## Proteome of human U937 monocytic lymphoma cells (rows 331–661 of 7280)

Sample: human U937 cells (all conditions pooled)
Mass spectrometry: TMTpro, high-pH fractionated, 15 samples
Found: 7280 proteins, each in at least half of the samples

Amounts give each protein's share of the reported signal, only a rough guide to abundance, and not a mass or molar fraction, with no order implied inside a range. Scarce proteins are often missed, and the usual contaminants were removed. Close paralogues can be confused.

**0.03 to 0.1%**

| gene | protein id |
| --- | --- |
| ABCF2 | Q9UG63 |
| ACAP2 | Q15057 |
| ACAT1 | P24752 |
| ACIN1 | Q9UKV3 |
| ACSL1 | P33121 |
| ACTC1 | P68032 |
| ACTN1 | P12814 |
| ACTR2 | P61160 |
| ACTR3 | P61158 |
| ADNP | Q9H2P0 |
| AFG3L2 | Q9Y4W6 |
| AHSA1 | O95433 |
| AIFM1 | O95831 |
| AKAP9 | Q99996 |
| AKR1A1 | P14550 |
| ALDH18A1 | P54886 |
| ANP32A | P39687 |
| AP2A1 | O95782 |
| AP3B1 | O00203 |
| AP3D1 | O14617 |
| APBB1IP | Q7Z5R6 |
| APEH | P13798 |
| ARCN1 | P48444 |
| ARHGAP45 | Q92619 |
| ARHGEF2 | Q92974 |
| ARID1A | O14497 |
| ARID2 | Q68CP9 |
| ARPC2 | O15144 |
| ASCC3 | Q8N3C0 |
| ASNS | P08243 |
| ATIC | P31939 |
| ATP1A1 | P05023 |
| ATP2A2 | P16615 |
| ATP5F1B | P06576 |
| ATRX | P46100 |
| ATXN2L | Q8WWM7 |
| BCLAF1 | Q9NYF8 |
| BIRC6 | Q9NR09 |
| BOD1L1 | Q8NFC6 |
| BTK | Q06187 |
| BZW1 | Q7L1Q6 |
| CACYBP | Q9HB71 |
| CALM3 | P0DP25 |
| CAPN1 | P07384 |
| CAPRIN1 | Q14444 |
| CARS1 | P49589 |
| CDC37 | Q16543 |
| CDV3 | Q9UKY7 |
| CEBPZ | Q03701 |
| CHORDC1 | Q9UHD1 |
| CLUH | O75153 |
| CNDP2 | Q96KP4 |
| COLGALT1 | Q8NBJ5 |
| COPG1 | Q9Y678 |
| CORO7 | P57737 |
| CPT2 | P23786 |
| CRYBG1 | Q9Y4K1 |
| CS | O75390 |
| DCTN1 | Q14203 |
| DDX18 | Q9NVP1 |
| DDX24 | Q9GZR7 |
| DEK | P35659 |
| DHX29 | Q7Z478 |
| DHX30 | Q7L2E3 |
| DKC1 | O60832 |
| DLD | P09622 |
| DNAJA2 | O60884 |
| DNAJC13 | O75165 |
| DNM2 | P50570 |
| DOCK11 | Q5JSL3 |
| DOCK8 | Q8NF50 |
| DPP3 | Q9NY33 |
| DUT | P33316 |
| ECPAS | Q5VYK3 |
| EDF1 | O60869 |
| EEF1B2 | P24534 |
| EEF1D | P29692 |
| EIF1AX | P47813 |
| EIF2S2 | P20042 |
| EIF2S3 | P41091 |
| EIF3E | P60228 |
| EIF4A1 | P60842 |
| EIF4A3 | P38919 |
| EIF4B | P23588 |
| EPS15 | P42566 |
| ETF1 | P62495 |
| EZR | P15311 |
| FABP5 | Q01469 |
| FANCI | Q9NVI1 |
| FARSB | Q9NSD9 |
| FBL | P22087 |
| FERMT3 | Q86UX7 |
| FKBP5 | Q13451 |
| FLII | Q13045 |
| FUBP1 | Q96AE4 |
| FUS | P35637 |
| FXR1 | P51114 |
| G3BP1 | Q13283 |
| G6PD | P11413 |
| GEMIN5 | Q8TEQ6 |
| GLUD1 | P00367 |
| GOT1 | P17174 |
| GRB2 | P62993 |
| GSN | P06396 |
| GSPT1 | P15170 |
| GTPBP4 | Q9BZE4 |
| H1-10 | Q92522 |
| H1-4 | P10412 |
| HADHB | P55084 |
| HCLS1 | P14317 |
| HDGF | P51858 |
| HEATR1 | Q9H583 |
| HERC2 | O95714 |
| HLTF | Q14527 |
| HMGB2 | P26583 |
| HMGN2 | P05204 |
| HNRNPA0 | Q13151 |
| HNRNPA3 | P51991 |
| HNRNPD | Q14103 |
| HNRNPDL | O14979 |
| HNRNPF | P52597 |
| HNRNPR | O43390 |
| HNRNPUL1 | Q9BUJ2 |
| HP1BP3 | Q5SSJ5 |
| HSPB1 | P04792 |
| HTATSF1 | O43719 |
| HTT | P42858 |
| IDH1 | O75874 |
| IDH3A | P50213 |
| IGF2R | P11717 |
| ILF2 | Q12905 |
| IPO7 | O95373 |
| ITGB1 | P05556 |
| KDM3B | Q7LBC6 |
| KHDRBS1 | Q07666 |
| KIF15 | Q9NS87 |
| KIF2C | Q99661 |
| KIF4A | O95239 |
| KLC1 | Q07866 |
| KPNA2 | P52292 |
| LARP1 | Q6PKG0 |
| LASP1 | Q14847 |
| LBR | Q14739 |
| LETM1 | O95202 |
| LGALS1 | P09382 |
| LIG1 | P18858 |
| LIG3 | P49916 |
| LMNA | P02545 |
| LONP1 | P36776 |
| LRPAP1 | P30533 |
| LRRC59 | Q96AG4 |
| LRRFIP1 | Q32MZ4 |
| MAPRE1 | Q15691 |
| MARS1 | P56192 |
| MCM5 | P33992 |
| MCM7 | P33993 |
| MSH2 | P43246 |
| MTA2 | O94776 |
| MTDH | Q86UE4 |
| MTHFD1L | Q6UB35 |
| MYO1F | O00160 |
| NAMPT | P43490 |
| NAT10 | Q9H0A0 |
| NCAPH | Q15003 |
| NCKAP1L | P55160 |
| NHERF1 | O14745 |
| NIPBL | Q6KC79 |
| NOP2 | P46087 |
| NOP56 | O00567 |
| NSFL1C | Q9UNZ2 |
| NSUN2 | Q08J23 |
| NUP153 | P49790 |
| NUP210 | Q8TEM1 |
| NUP50 | Q9UKX7 |
| NUP98 | P52948 |
| OLA1 | Q9NTK5 |
| OSBPL8 | Q9BZF1 |
| PABPC1 | P11940 |
| PAK2 | Q13177 |
| PARK7 | Q99497 |
| PBRM1 | Q86U86 |
| PCK2 | Q16822 |
| PCM1 | Q15154 |
| PDHA1 | P08559 |
| PDS5B | Q9NTI5 |
| PEBP1 | P30086 |
| PFAS | O15067 |
| PFKP | Q01813 |
| PGAM1 | P18669 |
| PHB1 | P35232 |
| PHF3 | Q92576 |
| PITRM1 | Q5JRX3 |
| PLIN3 | O60664 |
| PNN | Q9H307 |
| PNP | P00491 |
| POLA1 | P09884 |
| POLR2B | P30876 |
| POP1 | Q99575 |
| PPID | Q08752 |
| PPP2R1A | P30153 |
| PPP5C | P53041 |
| PRAM1 | Q96QH2 |
| PRDX3 | P30048 |
| PRDX6 | P30041 |
| PRKCSH | P14314 |
| PRMT1 | Q99873 |
| PRPF19 | Q9UMS4 |
| PRPF40A | O75400 |
| PRRC2A | P48634 |
| PSAP | P07602 |
| PSAT1 | Q9Y617 |
| PSMA1 | P25786 |
| PSMA3 | P25788 |
| PSMA4 | P25789 |
| PSMA7 | O14818 |
| PSMC4 | P43686 |
| PSMC5 | P62195 |
| PSMC6 | P62333 |
| PSMD11 | O00231 |
| PSMD12 | O00232 |
| PSMD13 | Q9UNM6 |
| PSMD3 | O43242 |
| PTGES3 | Q15185 |
| PTK2B | Q14289 |
| PTPRC | P08575 |
| PUF60 | Q9UHX1 |
| RAB7A | P51149 |
| RALY | Q9UKM9 |
| RANBP1 | P43487 |
| RANGAP1 | P46060 |
| RARS1 | P54136 |
| RB1 | P06400 |
| RBM14 | Q96PK6 |
| RBM25 | P49756 |
| RBM26 | Q5T8P6 |
| RBM28 | Q9NW13 |
| RECQL | P46063 |
| RNF213 | Q63HN8 |
| RNPEP | Q9H4A4 |
| ROCK1 | Q13464 |
| ROCK2 | O75116 |
| RPL10A | P62906 |
| RPL11 | P62913 |
| RPL12 | P30050 |
| RPL13 | P26373 |
| RPL13A | P40429 |
| RPL15 | P61313 |
| RPL17 | P18621 |
| RPL18 | Q07020 |
| RPL18A | Q02543 |
| RPL19 | P84098 |
| RPL23 | P62829 |
| RPL24 | P83731 |
| RPL8 | P62917 |
| RPS12 | P25398 |
| RPS13 | P62277 |
| RPS5 | P46782 |
| RPS7 | P62081 |
| RPS8 | P62241 |
| RPSA | P08865 |
| RRM1 | P23921 |
| RRP12 | Q5JTH9 |
| RSL1D1 | O76021 |
| RTCB | Q9Y3I0 |
| RTF1 | Q92541 |
| RTRAF | Q9Y224 |
| RUVBL1 | Q9Y265 |
| SAE1 | Q9UBE0 |
| SAFB | Q15424 |
| SART1 | O43290 |
| SART3 | Q15020 |
| SATB1 | Q01826 |
| SCAF11 | Q99590 |
| SCP2 | P22307 |
| SDHA | P31040 |
| SEC24C | P53992 |
| SERPINB1 | P30740 |
| SET | Q01105 |
| SF3A3 | Q12874 |
| SH3KBP1 | Q96B97 |
| SIN3A | Q96ST3 |
| SKIC3 | Q6PGP7 |
| SLC25A24 | Q6NUK1 |
| SLK | Q9H2G2 |
| SNRNP70 | P08621 |
| SOD1 | P00441 |
| SQOR | Q9Y6N5 |
| SRP68 | Q9UHB9 |
| SRP72 | O76094 |
| SRRT | Q9BXP5 |
| SRSF3 | P84103 |
| SSRP1 | Q08945 |
| ST13 | P50502 |
| STK10 | O94804 |
| STRAP | Q9Y3F4 |
| SUB1 | P53999 |
| SUPT5H | O00267 |
| SUPT6H | Q7KZ85 |
| TBCA | O75347 |
| TCERG1 | O14776 |
| TIMM44 | O43615 |
| TPX2 | Q9ULW0 |
| TRAP1 | Q12931 |
| TUBB | P07437 |
| U2SURP | O15042 |
| UBA2 | Q9UBT2 |
| UBAP2L | Q14157 |
| UBE2O | Q9C0C9 |
| UGGT1 | Q9NYU2 |
| UGP2 | Q16851 |
| UNC45A | Q9H3U1 |
| USP14 | P54578 |
| USP24 | Q9UPU5 |
| USP5 | P45974 |
| USP7 | Q93009 |
| UTP20 | O75691 |
| VASP | P50552 |
| VAV1 | P15498 |
| VPS35 | Q96QK1 |
| WAPL | Q7Z5K2 |
| WARS1 | P23381 |
| WDHD1 | O75717 |
| WNK1 | Q9H4A3 |
| XPO5 | Q9HAV4 |
| XPO7 | Q9UIA9 |
| XRN2 | Q9H0D6 |
| YLPM1 | P49750 |
| YWHAQ | P27348 |
| ZC3HAV1 | Q7Z2W4 |
| ZFR | Q96KR1 |
| ZNF638 | Q14966 |